EZH2 inhibition versus vehicle in human OCI-Ly18 diffuse large B-cell lymphoma cells (rows 1–269 of 538)

EZH2 is the enzymatic core of Polycomb repressive complex 2. It keeps developmental and differentiation genes silent by trimethylating histone H3 lysine 27. Germinal center B-cell-like diffuse large B-cell lymphomas such as OCI-Ly18 rely on this repression to keep their germinal center identity. The cells were treated with an EZH2 inhibitor or with DMSO vehicle.

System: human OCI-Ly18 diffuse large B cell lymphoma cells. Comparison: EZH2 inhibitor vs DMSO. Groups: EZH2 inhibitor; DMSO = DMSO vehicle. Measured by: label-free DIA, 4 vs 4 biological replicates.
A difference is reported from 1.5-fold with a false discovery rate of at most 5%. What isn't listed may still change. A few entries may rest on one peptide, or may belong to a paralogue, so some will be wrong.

Of 7969 proteins compared, 383 were higher and 155 lower in “EZH2 inhibitor” than in “DMSO”.

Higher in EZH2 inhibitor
- KIF5A	11x, q=0.01
- PSTPIP2	11x, q=0.03
- DMD	7.5x, q=0.03
- TESC	7.4x, q=0.0002
- ANXA6	7.3x, q=7e-06
- DSG2	6.4x, q=0.03
- CASP6	6.1x, q=0.04
- HSPB1	5.4x, q=7e-06
- IGSF3	5.3x, q=0.005
- ADGRG1	4.8x, q=0.004
- ADGRE5	4.6x, q=0.006
- TNFRSF17	4.6x, q=0.0001
- RBFA	4.2x, q=0.01
- OSBPL5	4.1x, q=0.0002
- COLEC12	4x, q=0.005
- PLXND1	3.9x, q=0.0004
- ABHD14A	3.6x, q=0.002
- COTL1	3.6x, q=7e-06
- IFITM2/IFITM1/IFITM3	3.4x, q=0.001
- ADARB1	3.4x, q=0.03
- UBAC2	3.3x, q=0.04
- ITM2C	3.2x, q=2e-05
- PREX1	3.2x, q=0.007
- LMNA	3.2x, q=0.02
- NCOA4	3.2x, q=0.007
- ABCG1	3.1x, q=0.0002
- CBS	3.1x, q=9e-06
- PSAP	3x, q=0.0003
- NXPH4	2.9x, q=0.001
- CEMIP2	2.9x, q=0.03
- AEBP1/CPXM2	2.9x, q=6e-05
- ALDH4A1	2.8x, q=0.0003
- CRAT	2.7x, q=0.01
- PPP1R13B	2.7x, q=0.04
- SYNGR2	2.7x, q=0.0001
- MCRIP2	2.7x, q=0.0002
- NBR1	2.6x, q=5e-06
- SLC16A3	2.6x, q=0.0007
- JAM3	2.6x, q=0.0002
- MFAP3/MFAP3L	2.6x, q=0.01
- IGF2BP2	2.6x, q=0.0008
- TMEM248	2.6x, q=0.0003
- TMEM94	2.6x, q=0.03
- CD44	2.5x, q=0.0007
- GCAT	2.5x, q=0.005
- PTMS	2.5x, q=0.004
- KCNA3/KCNA2/KCNA1	2.5x, q=0.0001
- B4GALT6	2.5x, q=0.004
- ARF1	2.5x, q=0.0005
- HSPA12A	2.5x, q=0.003
- INPP1	2.5x, q=0.002
- FCGRT	2.5x, q=0.03
- TP53I11	2.4x, q=6e-05
- C4A/C4B	2.4x, q=1e-05
- VPS18	2.4x, q=0.05
- NLGN1/NLGN4X/NLGN2	2.4x, q=0.0003
- PACS2	2.4x, q=0.003
- GPC4	2.4x, q=0.001
- MPP1	2.4x, q=7e-05
- NDRG4	2.3x, q=0.0001
- GAMT	2.3x, q=0.002
- TMEM127	2.3x, q=0.04
- CORO2B	2.3x, q=0.03
- EFCAB14	2.3x, q=0.001
- FARP1	2.3x, q=0.0002
- DPP7	2.3x, q=5e-05
- SORBS3	2.3x, q=0.02
- HLA-H	2.3x, q=0.007
- TRIM72	2.3x, q=0.04
- STOM	2.2x, q=5e-06
- ICAM3	2.2x, q=0.008
- SEPTIN8	2.2x, q=7e-06
- DECR2	2.2x, q=0.01
- PTPRJ	2.2x, q=0.001
- ACVR1B	2.2x, q=0.0003
- SNX8	2.2x, q=0.002
- LHFPL2	2.2x, q=0.002
- CABLES1	2.2x, q=0.005
- MACROD1	2.2x, q=0.0002
- GNAQ	2.2x, q=0.02
- BSPRY	2.2x, q=0.007
- DUSP22	2.2x, q=0.006
- APLP2	2.2x, q=3e-05
- CTSV	2.2x, q=0.0003
- LRIG1	2.1x, q=5e-05
- CORO2A	2.1x, q=0.0004
- PODXL	2.1x, q=0.0001
- COCH	2.1x, q=5e-05
- SORL1	2.1x, q=5e-05
- MYLK	2.1x, q=1e-05
- LRRC1	2.1x, q=0.02
- ABCA1	2.1x, q=6e-05
- GALNT10	2.1x, q=0.05
- MACF1	2.1x, q=0.002
- ZNF395	2.1x, q=0.004
- MAB21L1/MAB21L2	2.1x, q=0.007
- KIAA1549	2.1x, q=0.02
- UQCC1	2.1x, q=0.01
- UAP1L1	2.1x, q=0.0001
- CDC42BPG	2.1x, q=0.006
- NECTIN1	2x, q=0.0008
- MCOLN2	2x, q=0.0003
- PLEKHA7	2x, q=0.04
- XYLB	2x, q=0.002
- RAB29	2x, q=0.006
- MAN1B1	2x, q=0.02
- PIK3R2	2x, q=0.006
- VAT1L	2x, q=5e-06
- FMNL2	2x, q=0.001
- BMPR1A	2x, q=0.009
- CPD	2x, q=0.0002
- MAPK13	2x, q=0.002
- MCAM	2x, q=0.01
- CD74	2x, q=0.0004
- IFNGR1	2x, q=0.004
- CD320	2x, q=0.0001

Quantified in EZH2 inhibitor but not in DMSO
- ISYNA1	4/4 replicates
- PDIA2	4/4 replicates
- FCER2	4/4 replicates
- SLC25A29	4/4 replicates
- LGALS3	4/4 replicates
- MDM4	4/4 replicates
- AIF1L	4/4 replicates
- CIROP	4/4 replicates
- PTGER4	4/4 replicates
- ZNF623	4/4 replicates
- COL2A1	4/4 replicates
- KCNJ18/KCNJ12	4/4 replicates
- CASKIN2	4/4 replicates
- AK1	4/4 replicates
- NRCAM	4/4 replicates
- ASAP3	4/4 replicates
- RNF130	4/4 replicates
- RCOR2	4/4 replicates
- MYH11	4/4 replicates
- PAM	4/4 replicates
- HYI	4/4 replicates
- PLEKHG4	4/4 replicates
- LIMCH1	4/4 replicates
- PARVB	4/4 replicates
- SEPTIN3	4/4 replicates
- RAB25	4/4 replicates
- DMTF1	4/4 replicates
- SH2D2A	4/4 replicates
- HMOX1	4/4 replicates

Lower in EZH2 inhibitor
- SLC4A11	29x, q=0.001
- CHD8	8.9x, q=0.04
- GOLPH3	8.4x, q=0.007
- POLB	7.5x, q=0.02
- RFWD3	5.9x, q=0.002
- ABLIM1	5.1x, q=0.04
- CENPE	4.4x, q=0.01
- ECE1	3.8x, q=0.008
- LMCD1	3.7x, q=0.04
- USP34	3.5x, q=0.002
- LIMK1	3x, q=0.02
- ISG20	2.9x, q=2e-05
- ATP6V0C	2.9x, q=0.0007
- AICDA	2.8x, q=0.0007
- LIMA1/LIMD2	2.7x, q=0.0005
- INTS8	2.7x, q=0.05
- MYL4	2.5x, q=1e-05
- ELL3	2.4x, q=0.009
- GBP1	2.4x, q=2e-05
- MAP4K2	2.4x, q=0.01
- RELB	2.4x, q=0.004
- SCAMP4	2.3x, q=0.004
- CASP9	2.3x, q=0.01
- ACSS1	2.3x, q=5e-05
- MBNL3	2.3x, q=0.007
- CNIH4	2.3x, q=0.001
- EIF3M	2.3x, q=0.002
- NCF1/NCF1C/NCF1B	2.3x, q=0.01
- IFRD1	2.3x, q=0.005
- CPM	2.3x, q=0.001
- SP140	2.2x, q=0.0001
- PLEK	2.2x, q=0.001
- FAM3C	2.2x, q=5e-06
- ITPRID2	2.2x, q=0.005
- METTL2A	2.2x, q=0.01
- LIMD2	2.1x, q=0.0002
- TRAF3IP3	2.1x, q=0.03
- TXNIP	2.1x, q=0.004
- UBE2J1	2.1x, q=0.0001
- KIF21B	2.1x, q=0.04
- GRAP/GRAPL	2.1x, q=0.0001
- ZNF124	2.1x, q=0.03
- MT-ATP6	2x, q=0.001
- CD70	2x, q=0.0005
- CYBB	2x, q=0.006
- ZC3H12D	2x, q=0.001
- AP5B1	2x, q=0.05
- FERMT3	2x, q=0.0001
- DHX8/DHX15/DHX16	1.9x, q=0.006
- MLLT11	1.9x, q=0.03
- DNAJB14	1.9x, q=0.001
- CGAS	1.9x, q=7e-05
- MRPL35	1.9x, q=0.0008
- CPT1A	1.9x, q=2e-05
- MEX3B	1.9x, q=0.02
- GNE	1.9x, q=0.004
- FAM241A	1.9x, q=3e-05
- HSD17B11	1.9x, q=0.01
- CABLES2	1.9x, q=0.03
- LPXN	1.9x, q=8e-05
- CD38	1.8x, q=5e-05
- NDUFB1	1.8x, q=0.006
- THEMIS2	1.8x, q=0.0001
- SDHC	1.8x, q=0.02
- TOMM22	1.8x, q=7e-05
- P4HA2	1.8x, q=3e-05
- MRPS18C	1.8x, q=0.004
- PLEKHA2	1.8x, q=0.0003
- PPTC7	1.8x, q=0.0008
- DEGS1	1.8x, q=0.01
- EVI2B	1.8x, q=0.02
- SCPEP1	1.8x, q=0.001
- UNC93B1	1.8x, q=0.002
- UBE2D4/UBE2D1	1.8x, q=0.002
- FUNDC1	1.8x, q=0.03
- TTC5	1.8x, q=0.02
- NDUFA3	1.8x, q=0.001
- HMCES	1.7x, q=0.0001
- POLK	1.7x, q=0.01
- TRA2A	1.7x, q=0.03
- PRKX/PRKY	1.7x, q=0.02
- NCR3LG1	1.7x, q=0.004
- SLC11A2	1.7x, q=0.05
- RERE	1.7x, q=0.001
- RILPL2	1.7x, q=0.04
- DDX24	1.7x, q=0.002
- MANEA	1.7x, q=0.002
- ZFP82	1.7x, q=0.008
- RSRC2	1.7x, q=0.03
- CTSZ	1.7x, q=0.0007
- ZNF91	1.7x, q=0.006
- MAP4K1	1.7x, q=0.0002
- ALOX5AP	1.7x, q=0.002
- PKIG	1.7x, q=0.03
- PRMT3	1.6x, q=0.02
- AURKAIP1	1.6x, q=0.01
- SMN1	1.6x, q=0.0002
- F13A1	1.6x, q=5e-05
- PFDN2	1.6x, q=0.009
- DCTN3	1.6x, q=0.02
- RIGI	1.6x, q=0.0004
- THBS4/COMP	1.6x, q=0.02
- UBQLN2/UBQLN1	1.6x, q=0.003
- GPX1	1.6x, q=0.0003
- PLEC/RPS10/RPS10P5	1.6x, q=0.007
- MTFMT	1.6x, q=0.003
- YTHDC2	1.6x, q=0.007
- PRKRIP1	1.6x, q=0.0003
- SQOR	1.6x, q=0.0003
- NUDT19	1.6x, q=0.002
- ATP5MJ	1.6x, q=0.0002
- CDC42SE2	1.6x, q=0.02
- WDR62	1.6x, q=0.002
- CASP4/CASP5	1.6x, q=0.007
- MRPL24	1.6x, q=0.002
- NFYA	1.6x, q=0.002

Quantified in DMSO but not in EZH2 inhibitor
- FN1	4/4 replicates
- TP63	4/4 replicates
- FCRL2	4/4 replicates
- GBP4	4/4 replicates
- FCRL1	4/4 replicates
- SLC25A26	4/4 replicates
- RRAGD	4/4 replicates
- MIDN	4/4 replicates

Activation-induced cytidine deaminase (AICDA) and the germinal center B-cell receptors FCRL1 and FCRL2 fall. The plasma cell receptor TNFRSF17 (BCMA) rises. Many of the strongest increases are proteins rarely made by B cells, such as KIF5A, dystrophin and desmoglein-2, which is what loss of Polycomb silencing would be expected to produce.